## SPCS1 Microsomal signal peptidase 12 kDa subunit in Gallus gallus

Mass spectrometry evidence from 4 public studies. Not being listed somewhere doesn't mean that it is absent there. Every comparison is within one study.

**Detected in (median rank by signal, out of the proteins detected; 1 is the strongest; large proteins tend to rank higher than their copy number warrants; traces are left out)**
DT40 cells | #940 of 6100 (1 study)
chondrogenic micromass culture | #1300 of 5900 (1 study)
midbrain | #2000 of 5800 (1 study)

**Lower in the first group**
chondrogenic micromass cultures from chicken embryonic limb bud chondroprogenitor cells | day 6 vs day 1 of chondrogenic culture | 1.8x (n=3)

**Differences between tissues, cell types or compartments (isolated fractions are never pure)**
Gallus gallus embryo cells | migrasomes (collagen) vs cell body | 3x higher (n=3)